## CHL1 (Neural cell adhesion molecule L1-like protein), Macaca mulatta [F7B8S4]

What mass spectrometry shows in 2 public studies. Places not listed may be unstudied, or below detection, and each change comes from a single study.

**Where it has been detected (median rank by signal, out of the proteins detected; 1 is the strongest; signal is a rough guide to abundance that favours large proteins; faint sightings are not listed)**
cerebrospinal fluid: #46 of 750 (1 study)
hypothalamus: #1200 of 6100 (1 study)
frontal pole: #1200 of 6000 (1 study)
supramarginal gyrus: #1300 of 6200 (1 study)
superior temporal gyrus: #1300 of 6000 (1 study)
hippocampus: #1400 of 5800 (1 study)
fallopian tube: #3100 of 6400 (1 study)
cecum: #4100 of 6500 (1 study)
stomach: #4400 of 6600 (1 study)